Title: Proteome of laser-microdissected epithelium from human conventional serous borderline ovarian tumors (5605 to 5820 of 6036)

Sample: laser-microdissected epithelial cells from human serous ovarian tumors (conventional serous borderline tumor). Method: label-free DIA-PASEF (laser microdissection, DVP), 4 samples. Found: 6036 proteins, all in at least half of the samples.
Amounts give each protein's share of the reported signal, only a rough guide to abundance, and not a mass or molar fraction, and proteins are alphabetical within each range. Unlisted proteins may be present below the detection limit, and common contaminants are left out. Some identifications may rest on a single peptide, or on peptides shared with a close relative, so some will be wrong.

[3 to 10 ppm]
ATP-binding cassette sub-family C member 3 (ABCC3); Adipose-secreted signaling protein (ADISSP); Allograft inflammatory factor 1-like (AIF1L); Androgen-induced gene 1 protein (AIG1); A-kinase anchor protein 1, mitochondrial (AKAP1); Dol-P-Man:Man(5)GlcNAc(2)-PP-Dol alpha-1,3-mannosyltransferase (ALG3); Aminomethyltransferase, mitochondrial (AMT); Archaemetzincin-2 (AMZ2); Anoctamin-10 (ANO10).
AP-4 complex subunit sigma-1 (AP4S1); AP-5 complex subunit beta-1 (AP5B1); AP-5 complex subunit zeta-1 (AP5Z1); Aprataxin (APTX); Rho GTPase-activating protein 35 (ARHGAP35); Rho guanine nucleotide exchange factor 11 (ARHGEF11); Rho guanine nucleotide exchange factor 37 (ARHGEF37); ADP-ribosylation factor-like protein 4C (ARL4C); Armadillo repeat-containing protein 5 (ARMC5).
Armadillo repeat-containing X-linked protein 1 (ARMCX1); Aryl hydrocarbon receptor nuclear translocator (ARNT); N-acetyllactosaminide beta-1,3-N-acetylglucosaminyltransferase 3 (B3GNT3); BET1 homolog (BET1); Uncharacterized protein C1orf122 (C1orf122); UPF0688 protein C1orf174 (C1orf174); Complement C1q subcomponent subunit C (C1QC); C2 domain-containing protein 3 (C2CD3); Complement C4-B (C4B).
Complement component C7 (C7); Uncharacterized protein C7orf57 (C7orf57); Cathelicidin antimicrobial peptide (CAMP); Soluble calcium-activated nucleotidase 1 (CANT1); Calpain-5 (CAPN5); Caspase-4 (CASP4); E3 ubiquitin-protein ligase CBL (CBL); Coiled-coil domain-containing protein 91 (CCDC91); Cyclin-T1 (CCNT1).
CD276 antigen (CD276); Cadherin-5 (CDH5); Centrosomal protein of 170 kDa (CEP170); Centrosome-associated protein CEP250 (CEP250); Cilia- and flagella-associated protein 161 (CFAP161); Cilia- and flagella-associated protein 410 (CFAP410); Chitinase-3-like protein 1 (CHI3L1); Cholinephosphotransferase 1 (CHPT1); Protein capicua homolog (CIC).
Tetranectin (CLEC3B); CCR4-NOT transcription complex subunit 7 (CNOT7); Chondroitin sulfate proteoglycan 4 (CSPG4); Alpha-catulin (CTNNAL1); Cullin-9 (CUL9); Copper homeostasis protein cutC homolog (CUTC); PGAP2-interacting protein (CWH43); Cytoplasmic FMR1-interacting protein 2 (CYFIP2); Cytochrome P450 4F11 (CYP4F11).
Cytochrome P450 4X1 (CYP4X1); Death-associated protein-like 1 (DAPL1); mRNA-decapping enzyme 1A (DCP1A); Dynein axonemal assembly factor 19 (DNAAF19); Deoxynucleotidyltransferase terminal-interacting protein 1 (DNTTIP1); Dedicator of cytokinesis protein 8 (DOCK8); DPY30 domain-containing protein 2 (DYDC2); Double zinc ribbon and ankyrin repeat-containing protein 1 (DZANK1); EF-hand domain-containing family member C2 (EFHC2).
EH domain-binding protein 1-like protein 1 (EHBP1L1); Engulfment and cell motility protein 2 (ELMO2); Protein 4.1 (EPB41); Band 4.1-like protein 5 (EPB41L5); General transcription and DNA repair factor IIH helicase/translocase subunit XPB (ERCC3); Prothrombin (F2); F-box only protein 2 (FBXO2); F-box only protein 6 (FBXO6); Fermitin family homolog 3 (FERMT3).
Four and a half LIM domains protein 3 (FHL3); Focadhesin (FOCAD); Glutamate carboxypeptidase 2 (FOLH1/FOLH1B); Protein c-Fos (FOS); Forkhead box protein J3 (FOXJ3); Protein furry homolog-like (FRYL); tRNA (cytidine(32)/guanosine(34)-2'-O)-methyltransferase (FTSJ1); ADP-ribosylation factor-binding protein GGA3 (GGA3); Bifunctional UDP-N-acetylglucosamine 2-epimerase/N-acetylmannosamine kinase (GNE).
Glucosamine 6-phosphate N-acetyltransferase (GNPNAT1); Glycerol-3-phosphate acyltransferase 3 (GPAT3); Golgi pH regulator A (GPR89A/GPR89B); Protein Aster-A (GRAMD1A); GRAM domain-containing protein 2B (GRAMD2B); General transcription factor IIH subunit 4 (GTF2H4); Guanylate cyclase soluble subunit beta-1 (GUCY1B1); Glucoside xylosyltransferase 1 (GXYLT1); Histone acetyltransferase type B catalytic subunit (HAT1).
Polyamine deacetylase HDAC10 (HDAC10); Protein Hikeshi (HIKESHI); HLA class II histocompatibility antigen, DP alpha 1 chain (HLA-DPA1); Heparan sulfate 2-O-sulfotransferase 1 (HS2ST1); Intercellular adhesion molecule 3 (ICAM3); Indoleamine 2,3-dioxygenase 1 (IDO1); Immunoglobulin heavy variable 3-49 (IGHV3-49); Immunoglobulin heavy variable 3/OR16-9 (non-functional) (IGHV3-72); Immunoglobulin lambda variable 3-9 (IGLV3-9/IGLV3-21).
NF-kappa-B essential modulator (IKBKG); Inosine-5'-monophosphate dehydrogenase 1 (IMPDH1); Inositol polyphosphate 5-phosphatase K (INPP5K); IQ calmodulin-binding motif-containing protein 1 (IQCB1); Dynein regulatory complex protein 10 (IQCD); Interferon regulatory factor 5 (IRF5); Integrin alpha-M (ITGAM); Integral membrane protein 2B (ITM2B); Krueppel-like factor 13 (KLF13).
Plasma kallikrein (KLKB1); Lebercilin (LCA5); Tyrosine-protein kinase Lck (LCK); LIM domain-containing protein 1 (LIMD1); DISP complex protein LRCH3 (LRCH3); Microtubule-associated serine/threonine-protein kinase 4 (MAST4); MAU2 chromatid cohesion factor homolog (MAU2); MTOR-associated protein MEAK7 (MEAK7); Lactadherin (MFGE8).
Alpha-1,3-mannosyl-glycoprotein 2-beta-N-acetylglucosaminyltransferase (MGAT1); Alpha-1,6-mannosyl-glycoprotein 2-beta-N-acetylglucosaminyltransferase (MGAT2); Proliferation marker protein Ki-67 (MKI67); Molybdopterin synthase sulfur carrier subunit (MOCS2); Large ribosomal subunit protein bL32m (MRPL32); Large ribosomal subunit protein mL42 (MRPL42); E3 ubiquitin-protein ligase MYCBP2 (MYCBP2); Nucleoporin NDC1 (NDC1); Nectin-4 (NECTIN4).
Nischarin (NISCH); Nucleolar protein 3 (NOL3); Nitric oxide synthase 1 (NOS1); 5-cytosine rRNA methyltransferase NSUN4 (NSUN4); Mitochondrial coenzyme A diphosphatase NUDT8 (NUDT8); Origin recognition complex subunit 3 (ORC3); Oxysterol-binding protein-related protein 2 (OSBPL2); PALM2-AKAP2 fusion protein (PALM2AKAP2); PAN2-PAN3 deadenylation complex catalytic subunit PAN2 (PAN2).
Retinal rod rhodopsin-sensitive cGMP 3',5'-cyclic phosphodiesterase subunit delta (PDE6D); Peroxisome biogenesis factor 10 (PEX10); Histone lysine demethylase PHF8 (PHF8); Pleckstrin homology-like domain family A member 3 (PHLDA3); E3 SUMO-protein ligase PIAS1 (PIAS1); GPI ethanolamine phosphate transferase 2, catalytic subunit (PIGG); Pleckstrin homology domain-containing family A member 4 (PLEKHA4); Probable thioesterase PNKD (PNKD); Paraneoplastic antigen Ma3 (PNMA3).
DNA-directed RNA polymerase III subunit RPC2 (POLR3B); Proteasome maturation protein (POMP); Serum paraoxonase/arylesterase 1 (PON1); POU domain, class 2, transcription factor 1 (POU2F1); Serine/threonine-protein phosphatase 2A 56 kDa regulatory subunit gamma isoform (PPP2R5C); Prolargin (PRELP); Protein arginine N-methyltransferase 2 (PRMT2); Phosphatidylserine synthase 1 (PTDSS1); Receptor-type tyrosine-protein phosphatase C (PTPRC).
Peroxisomal membrane protein 2 (PXMP2); RalA-binding protein 1 (RALBP1); Ran-binding protein 9 (RANBP9); DNA-binding protein RFX5 (RFX5); Rapamycin-insensitive companion of mTOR (RICTOR); Roundabout homolog 1 (ROBO1); RNA polymerase II-associated protein 1 (RPAP1); Ribonuclease P protein subunit p25 (RPP25); Retrotransposon Gag-like protein 8C (RTL8C).
Sarcosine dehydrogenase, mitochondrial (SARDH); Protein SCAI (SCAI); Glia-derived nexin (SERPINE2); Small G protein signaling modulator 3 (SGSM3); Urea transporter 1 (SLC14A1); Monocarboxylate transporter 1 (SLC16A1); MFS-type transporter SLC18B1 (SLC18B1); Excitatory amino acid transporter 1 (SLC1A3); Sodium-dependent phosphate transporter 2 (SLC20A2).
Sulfate transporter (SLC26A2); Long-chain fatty acid transport protein 2 (SLC27A2); Proton-coupled zinc antiporter SLC30A5 (SLC30A5); Acetyl-coenzyme A transporter 1 (SLC33A1); Solute carrier family 38 member 10 (SLC38A10); Equilibrative nucleobase transporter 1 (SLC43A3); Band 3 anion transport protein (SLC4A1); Solute carrier organic anion transporter family member 3A1 (SLCO3A1); SWI/SNF-related matrix-associated actin-dependent regulator of chromatin subfamily D member 3 (SMARCD3).
Sorting nexin-14 (SNX14); Spermatogenesis associated 6-like protein (SPATA6L); Type 2 lactosamine alpha-2,3-sialyltransferase (ST3GAL6); Signal-transducing adaptor protein 2 (STAP2); Serine/threonine-protein kinase 3 (STK3); Syntabulin (SYBU); Transcription elongation factor A protein 3 (TCEA3); Tectonic-3 (TCTN3); Terminal nucleotidyltransferase 4B (TENT4B).
Protein THEMIS2 (THEMIS2); Transmembrane channel-like protein 5 (TMC5); Transmembrane protein 87A (TMEM87A); Target of EGR1 protein 1 (TOE1); Tripartite motif-containing protein 3 (TRIM3); TSC22 domain family protein 1 (TSC22D1); Tetraspanin-15 (TSPAN15); Tetratricopeptide repeat protein 21A (TTC21A); Tetratricopeptide repeat protein 5 (TTC5).
TELO2-interacting protein 1 homolog (TTI1); Gamma-tubulin complex component 4 (TUBGCP4); Ubiquitin-associated domain-containing protein 1 (UBAC1); Putative E3 ubiquitin-protein ligase UBR7 (UBR7); Ubiquitin-conjugating enzyme E2 variant 3 (UEVLD); BRCA1-A complex subunit RAP80 (UIMC1); Regulator of nonsense transcripts 3B (UPF3B); Ubiquitin carboxyl-terminal hydrolase 34 (USP34); Ubiquitin carboxyl-terminal hydrolase 53 (USP53).
rRNA-processing protein UTP23 homolog (UTP23); Prefoldin subunit 3 (VBP1); WW domain-containing oxidoreductase (WWOX); Xanthine dehydrogenase/oxidase (XDH); Protein YIF1B (YIF1B); Protein YIPF5 (YIPF5); Zinc finger CCCH-type with G patch domain-containing protein (ZGPAT); Zinc finger protein with KRAB and SCAN domains 1 (ZKSCAN1); Zinc finger protein 280D (ZNF280D).